# LIMCH1, LIM and calponin homology domains 1, Equus caballus [ENSECAP00000011255]

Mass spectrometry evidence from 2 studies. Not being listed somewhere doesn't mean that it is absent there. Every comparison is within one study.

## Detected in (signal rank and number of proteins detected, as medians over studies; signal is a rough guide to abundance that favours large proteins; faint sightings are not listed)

left ventricle  rank 1100 of 4500 (1 study)
right ventricle  rank 1200 of 4600 (1 study)
left atrium  rank 1300 of 4500 (1 study)
right atrium  rank 1600 of 4800 (1 study)
superficial digital flexor tendon  rank 2300 of 4600 (1 study)
deep digital flexor tendon  rank 2400 of 3900 (1 study)
common digital extensor tendon  rank 2500 of 3800 (1 study)